**LZTFL1 – Leucine zipper transcription factor-like protein 1 in Homo sapiens (entries 1 to 205 of 616)**

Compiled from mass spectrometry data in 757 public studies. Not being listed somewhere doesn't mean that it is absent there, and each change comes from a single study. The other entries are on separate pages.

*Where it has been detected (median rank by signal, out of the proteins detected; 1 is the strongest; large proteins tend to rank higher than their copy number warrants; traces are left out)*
• activated CD4+ T cells	rank 220 of 3400 (1 study)
• testis	rank 370 of 3900 (2 studies, 240 to 510)
• mammary xenograft tumor (Homo sapiens with Mus musculus)	rank 550 of 8100 (1 study)
• MOLT-4 cells	rank 560 of 5600 (2 studies, 540 to 580)
• sperm	rank 440 of 2600 (9 studies, middle half 400 to 700)
• KARPAS-45 cells	rank 500 of 3400 (1 study)
• colon cancer cells	rank 700 of 6100 (1 study)
• small airway	rank 490 of 2600 (1 study)
• semen	rank 440 of 1800 (1 study)
• nasal epithelium ALI culture	rank 710 of 4300 (1 study)
• honeycomb cyst airway	rank 660 of 3500 (1 study)
• telencephalic organoids	rank 860 of 5900 (1 study)
• cartilage chondrocytes	rank 650 of 3100 (1 study)
• nasal epithelium ALI culture (Homo sapiens with Severe acute respiratory syndrome coronavirus 2)	rank 770 of 4300 (1 study)
• prefrontal cortex	rank 1100 of 8500 (1 study)
• upper respiratory tract swabs (Homo sapiens with Severe acute respiratory syndrome coronavirus 2)	rank 440 of 1200 (1 study)
• SK-MEL-2 cells	rank 1000 of 6600 (1 study)
• differentiated neurons	rank 740 of 3200 (1 study)
• LM2 cells	rank 1100 of 7400 (1 study)
• air-liquid interface bronchial epithelial cultures (Homo sapiens with Rhinovirus C)	rank 580 of 1900 (1 study)
• AMO-1 cells	rank 970 of 5300 (1 study)
• temporal cortex	rank 940 of 4800 (2 studies, 760 to 1100)
• mesangial cells	rank 1200 of 6800 (1 study)
• anus	rank 750 of 2600 (1 study)
• mammary epithelial and breast cancer cell lines	rank 1000 of 4300 (1 study)
• U1 cells (Homo sapiens with Human immunodeficiency virus 1)	rank 1200 of 6400 (1 study)
• articular chondrocytes	rank 1300 of 7200 (1 study)
• embryoid bodies	rank 1300 of 7200 (1 study)
• COR-L24 cells	rank 1500 of 8500 (1 study)
• iPSC-derived neuronal cells	rank 1400 of 7600 (1 study)
• mobilized peripheral blood CD34+ cells	rank 1500 of 8300 (1 study)
• lung airway cells	rank 640 of 1500 (1 study)
• colorectal cancer organoids	rank 1300 of 6300 (2 studies, 1100 to 1600)
• T-ALL cells	rank 1200 of 4800 (2 studies, 1100 to 1200)
• neural stem cells	rank 1600 of 8400 (2 studies, 1400 to 1800)
• cerebral organoids	rank 1300 of 5400 (9 studies, middle half 1200 to 1500)
• NCI-H660 cells	rank 1700 of 9500 (1 study)
• synovial membrane	rank 1500 of 7000 (1 study)
• neural progenitor cells	rank 1500 of 7300 (3 studies, 1000 to 2300)
• bronchoalveolar lavage fluid	rank 790 of 1900 (4 studies, 350 to 1500)
• NCI-H929 cells	rank 1700 of 8500 (1 study)
• MEL202 R625G-DEG cells	rank 1600 of 7900 (1 study)
• ABC-1 cells	rank 1100 of 3300 (1 study)
• SNU-C5 cells (Homo sapiens with Escherichia coli)	rank 1800 of 9100 (1 study)
• CD34+ hematopoietic stem/progenitor cells	rank 1600 of 7000 (1 study)
• giant cell tumor of bone cells	rank 1600 of 7000 (1 study)
• retinal pigment epithelium	rank 1600 of 7100 (1 study)
• SNU-C5 cells	rank 1700 of 8000 (1 study)
• HPAC cells	rank 1500 of 6100 (1 study)
• dorsolateral prefrontal cortex	rank 1000 of 2800 (1 study)
• thymus	rank 1100 of 3100 (1 study)
• Flp-In 293 cells	rank 1700 of 7700 (1 study)
• fibroblasts (Homo sapiens with Murine respirovirus)	rank 1700 of 7300 (1 study)
• neural stem cell spheroids	rank 1000 of 2600 (1 study)
• SW1463 cells	rank 1900 of 8600 (1 study)
• leukemic stem/progenitor cells	rank 1800 of 7800 (1 study)
• granulosa cells	rank 1600 of 5700 (1 study)
• NCI-H1568 cells	rank 1800 of 7200 (1 study)
• frontal lobe	rank 1100 of 3000 (1 study)
• differentiated neural progenitor cells	rank 1600 of 5900 (1 study)
• foreskin fibroblasts	rank 1800 of 7200 (1 study)
• luminal progenitor cells	rank 1600 of 5800 (1 study)
• iPSC-derived retinal pigment epithelium	rank 1800 of 7600 (1 study)
• MM.1S cells	rank 1600 of 5900 (7 studies, 1300 to 3300)
• brain organoids (Homo sapiens with Oropouche virus)	rank 1600 of 5200 (1 study)
• Jurkat cells	rank 1700 of 6500 (15 studies, middle half 1400 to 2200)
• HK-2 cells	rank 1500 of 4600 (2 studies, 1200 to 1800)
• bone marrow reticulocytes	rank 900 of 1700 (1 study)
• U937 cells	rank 1600 of 5800 (5 studies, 1500 to 2900)
• HT-29 cells	rank 2000 of 8300 (4 studies, 1200 to 3200)
• thyroid gland	rank 1400 of 4000 (1 study)
• glioblastoma tumor	rank 1200 of 3100 (1 study)
• H460 cells	rank 1800 of 6500 (1 study)
• brainstem organoids	rank 1200 of 3000 (1 study)
• HCA2 fibroblasts	rank 1000 of 2000 (1 study)
• Expi293F cells	rank 1300 of 3400 (1 study)
• brain	rank 1600 of 4900 (4 studies, 1400 to 3400)
• nasal secretions	rank 860 of 1400 (1 study)
• tear fluid	rank 1300 of 3100 (4 studies, 720 to 1700)
• CHME3 cells	rank 1400 of 3800 (1 study)
• tumor	rank 1800 of 6200 (1 study)
• cultured breast cell line	rank 2000 of 6900 (1 study)
• embryonic stem cells	rank 2200 of 9000 (3 studies, 2200 to 3600)
• iPSC-derived neural cells	rank 2100 of 8300 (1 study)
• osteoblasts	rank 2000 of 7100 (1 study)
• iPSC-derived astrocytes	rank 2000 of 6900 (3 studies, 1700 to 3800)
• CD8+ T cell clones	rank 1300 of 2800 (1 study)
• synovial fibroblasts	rank 1900 of 6000 (1 study)
• THP-1 macrophages (Homo sapiens with Vaccinia virus)	rank 2000 of 7200 (1 study)
• bone marrow plasma cells	rank 1700 of 4900 (2 studies, 1300 to 2100)
• coronary artery endothelial cells	rank 1700 of 4700 (3 studies, 1600 to 2800)
• pancreatic neuroendocrine neoplasm	rank 2000 of 7000 (1 study)
• K029A cells	rank 2000 of 6600 (1 study)
• A431 cells	rank 2200 of 7900 (3 studies, 1400 to 4100)
• MNT-1 cells	rank 1900 of 5800 (2 studies, 1200 to 2500)
• kidney tubulointerstitium	rank 2000 of 6800 (1 study)
• cortical organoids	rank 1700 of 4900 (4 studies, 1100 to 3900)
• GAMG cells	rank 2100 of 7000 (2 studies, 2000 to 2100)
• KM12L4a cells	rank 1900 of 5600 (1 study)
• GSC456 glioblastoma stem cells	rank 2100 of 7000 (1 study)
• H1299 cells	rank 2200 of 7500 (2 studies, 1700 to 2600)
• A375R cells	rank 1900 of 5600 (1 study)
• SW480 cells	rank 2100 of 7400 (6 studies, 1600 to 3800)
• NCM460 cells	rank 920 of 1300 (1 study)
• iPSC-derived dopaminergic neurons	rank 2400 of 8800 (1 study)
• midbrain organoids	rank 1700 of 4400 (2 studies, 1400 to 2000)
• amygdala	rank 1100 of 1700 (1 study)
• endometrium	rank 1600 of 4000 (1 study)
• HFFF-TERT fibroblasts (Homo sapiens with Human betaherpesvirus 5)	rank 2100 of 7000 (2 studies, 1900 to 2400)
• NCI-H1975 cells	rank 2300 of 7900 (1 study)
• OVCAR-8 cells	rank 2100 of 6300 (2 studies, 1300 to 2800)
• OCI-Ly1 cells	rank 2300 of 7900 (1 study)
• Ewing sarcoma xenograft tumors (Homo sapiens with Mus musculus)	rank 1900 of 5600 (1 study)
• OVCAR-3 cells	rank 2000 of 6000 (2 studies, 1100 to 2900)
• HCT-15 cells	rank 2000 of 5900 (2 studies, 1200 to 2800)
• 22Rv1 cells	rank 2000 of 6000 (5 studies, 1600 to 3400)
• premotor cortex	rank 1600 of 3700 (1 study)
• substantia nigra	rank 1900 of 5000 (2 studies, 1800 to 1900)
• glioblastoma cells	rank 2200 of 6800 (4 studies, 890 to 3300)
• LS180 cells	rank 2700 of 11000 (1 study)
• double-positive cells	rank 2000 of 5800 (1 study)
• P12-ICHIKAWA cells	rank 1500 of 3300 (1 study)
• BLM cells	rank 2300 of 7700 (1 study)
• RERF-LC-KJ cells	rank 1500 of 3300 (1 study)
• skin fibroblasts	rank 1800 of 4500 (5 studies, 1100 to 3400)
• ovarian clear cell carcinoma cells	rank 2100 of 6100 (1 study)
• middle temporal gyrus	rank 1500 of 3200 (1 study)
• SK-N-SH cells (Homo sapiens with Severe acute respiratory syndrome coronavirus 2)	rank 1800 of 4600 (1 study)
• HFFF-TERT fibroblasts (Homo sapiens with human cytomegalovirus)	rank 2000 of 5800 (1 study)
• kidney organoids	rank 1700 of 3800 (2 studies, 1600 to 1800)
• HFFF2 cells	rank 2200 of 6700 (1 study)
• HaCaT cells (Homo sapiens with Human alphaherpesvirus 1)	rank 2100 of 5800 (1 study)
• MV4-11 cells	rank 2300 of 7000 (4 studies, 1200 to 3500)
• fibroblasts	rank 2300 of 7000 (2 studies, 1700 to 2900)
• stem cell-derived cerebral organoids	rank 2100 of 5600 (1 study)
• hippocampus	rank 1800 of 4200 (3 studies, 1300 to 3200)
• A1847 cells	rank 1800 of 4400 (1 study)
• K562 cells	rank 2200 of 6500 (16 studies, middle half 1400 to 3300)
• parietal cortex	rank 1700 of 3700 (1 study)
• pericytes (Homo sapiens with Severe acute respiratory syndrome coronavirus 2)	rank 2200 of 6500 (1 study)
• U2OS cells	rank 2300 of 6600 (13 studies, middle half 1800 to 2400)
• DAOY cells	rank 2300 of 7000 (1 study)
• HEK293T cells	rank 2100 of 5500 (39 studies, middle half 1500 to 2500)
• pericytes (Homo sapiens with Human immunodeficiency virus 1 with Severe acute respiratory syndrome coronavirus 2)	rank 2300 of 6500 (1 study)
• MCF7 and T47D cells	rank 2400 of 7400 (1 study)
• blastocyst	rank 2100 of 5800 (1 study)
• iPSC-derived cardiomyocytes	rank 2200 of 6400 (4 studies, 1100 to 4900)
• HEK293T cells (Homo sapiens with Severe acute respiratory syndrome coronavirus 2)	rank 2000 of 5200 (1 study)
• SK-MEL-28 cells	rank 2900 of 11000 (1 study)
• mesenchymal stem cells	rank 2200 of 6300 (3 studies, 2000 to 2400)
• JJN-3 cells	rank 2600 of 8400 (1 study)
• sensorimotor cortex	rank 1600 of 3200 (1 study)
• kidney	rank 1900 of 4200 (2 studies, 1200 to 2500)
• LNCaP AI cells	rank 2400 of 6700 (1 study)
• osteosarcoma cells	rank 2400 of 7100 (1 study)
• lentoid bodies	rank 2700 of 8700 (1 study)
• U-87 MG cells	rank 2600 of 7900 (2 studies, 2300 to 2800)
• 143B cells	rank 1900 of 4500 (1 study)
• Ishikawa cells	rank 2100 of 5400 (2 studies, 1700 to 2500)
• iPSC-derived midbrain dopaminergic neurons	rank 2400 of 6800 (2 studies, 1500 to 3300)
• Huh7 xenograft tumor (Homo sapiens with Mus musculus)	rank 1900 of 4400 (1 study)
• occipital cortex	rank 1800 of 3800 (1 study)
• skeletal muscle myotubes	rank 1700 of 3400 (2 studies, 1300 to 2100)
• LX-2 cells	rank 2500 of 7300 (2 studies, 2400 to 2600)
• bone marrow mesenchymal stromal cells	rank 2200 of 5800 (1 study)
• EBC-1 cells	rank 2100 of 5000 (2 studies, 1400 to 2700)
• choroid plexus organoids	rank 2300 of 6300 (1 study)
• A375 cells	rank 2300 of 6000 (13 studies, middle half 1900 to 2700)
• gingival fibroblasts (Homo sapiens with Human alphaherpesvirus 1)	rank 2100 of 5200 (1 study)
• bone marrow mesenchymal stem cells	rank 2200 of 5500 (2 studies, 2000 to 2400)
• LPS141 cells	rank 2400 of 6600 (1 study)
• iPSC-derived midbrain progenitor cells	rank 2400 of 6700 (1 study)
• cerebral cortex	rank 2200 of 5500 (4 studies, 1400 to 4700)
• A431/CCKBR cells	rank 1800 of 3500 (1 study)
• SNU-423 cells	rank 2400 of 6600 (1 study)
• HCC1937 cells	rank 1900 of 4100 (1 study)
• neuroepithelial stem cells	rank 1700 of 3200 (1 study)
• MDA-MB-468 cells	rank 2800 of 8800 (2 studies, 2700 to 2900)
• 1321N1 cells	rank 3100 of 11000 (1 study)
• iPSC-derived astrocytes (Homo sapiens with JC polyomavirus)	rank 2600 of 7600 (1 study)
• OPM-2 cells	rank 2700 of 8100 (1 study)
• NB4 cells	rank 2300 of 6000 (1 study)
• meningioma	rank 1400 of 2100 (1 study)
• fibroblasts (Homo sapiens with human cytomegalovirus)	rank 2500 of 6600 (1 study)
• ARPE-19 cells	rank 2500 of 6600 (2 studies, 2200 to 2700)
• pancreatic duct-like organoids	rank 2200 of 5200 (2 studies)
• Mast97 cells	rank 2800 of 8700 (1 study)
• cholangiocytes	rank 2600 of 7500 (1 study)
• olfactory bulb	rank 1700 of 3000 (2 studies, 1300 to 2100)
• iPSC-derived cortical neurons	rank 2300 of 5500 (2 studies, 1600 to 2900)
• coronary artery smooth muscle cells	rank 1900 of 3600 (2 studies, 1500 to 2200)
• BT40 cells	rank 2100 of 4600 (1 study)
• cancer cell lines	rank 2600 of 6900 (2 studies, 2200 to 3000)
• pleura	rank 2300 of 5500 (1 study)
• HAP1 cells	rank 2600 of 7100 (9 studies, middle half 2300 to 3400)
• frontal cortex	rank 1900 of 3900 (4 studies, 1400 to 2500)
• RKO cells	rank 2500 of 6500 (6 studies, 1900 to 3300)
• HaCaT cells	rank 2600 of 7100 (4 studies, 2100 to 3200)
• SW1990 cells	rank 2600 of 7000 (1 study)
• PC-3 cells	rank 2600 of 6900 (7 studies, 1900 to 4000)
• LS174T cells	rank 2400 of 6000 (1 study)
• U251 cells	rank 2600 of 6600 (2 studies, 2300 to 2800)
• nasal mucosa	rank 2000 of 4000 (1 study)
• lung	rank 2700 of 7300 (4 studies, 2100 to 3600)
• breast tumor	rank 2200 of 4900 (3 studies, 2100 to 2400)